## Zymomonas mobilis ZMO1344 (Aldo/keto reductase)

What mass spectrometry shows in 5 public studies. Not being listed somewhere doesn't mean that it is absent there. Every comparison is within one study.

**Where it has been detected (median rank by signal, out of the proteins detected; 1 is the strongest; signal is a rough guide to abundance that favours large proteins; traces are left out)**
- cultured cells	#260 of 1500 (5 studies, 95 to 510)

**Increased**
- cellobiose-adapted growth vs glucose growth — cell pellets of Zymomonas mobilis ZM4 expressing Caulobacter crescentus glycosyl hydrolase GH3 — 17× (n=3)
- sucrose-adapted growth vs glucose growth — cell pellets of Zymomonas mobilis ZM4 expressing Caulobacter crescentus glycosyl hydrolase GH3 — 5.6× (n=3)
- cellobiose-adapted growth vs glucose growth — extracellular fraction (culture supernatant) of Zymomonas mobilis ZM4 expressing Caulobacter crescentus glycosyl hydrolase GH3 — 12× (n=3)
- sucrose-adapted growth vs glucose growth — extracellular fraction (culture supernatant) of Zymomonas mobilis ZM4 expressing Caulobacter crescentus glycosyl hydrolase GH3 — 6.8× (n=3)
- aerobic vs anaerobic growth, rich medium, growth phase — Zymomonas mobilis ZM4 cells grown in rich medium with glucose — 2× (n=3)
- aerobic vs anaerobic growth, rich medium, stationary phase — Zymomonas mobilis ZM4 cells grown in rich medium with glucose — 2.5× (n=3)
- minimal vs rich medium, anaerobic, growth phase — Zymomonas mobilis ZM4 cells grown in minimal medium with glucose vs Zymomonas mobilis ZM4 cells grown in rich medium with glucose — 2.1× (n=3)
- minimal vs rich medium, anaerobic, stationary phase — Zymomonas mobilis ZM4 cells grown in minimal medium with glucose vs Zymomonas mobilis ZM4 cells grown in rich medium with glucose — 2.1× (n=3)
- 6 h vs first sample during ammonium-limited shift to N2 fixation — anaerobic minimal-medium cultures of Zymomonas mobilis ZM4 grown on glucose — 2.1× (n=3)
- 0.15 M isobutanol vs untreated minimal medium — Zymomonas mobilis ZM4 cultures grown anaerobically — 2.9× (n=4)

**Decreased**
- 50% hydrolysate vs minimal medium — Zymomonas mobilis ZM4 cultures grown anaerobically — 4× (n=3)
- 100% hydrolysate vs minimal medium — Zymomonas mobilis ZM4 cultures grown anaerobically — 2.4× (n=3)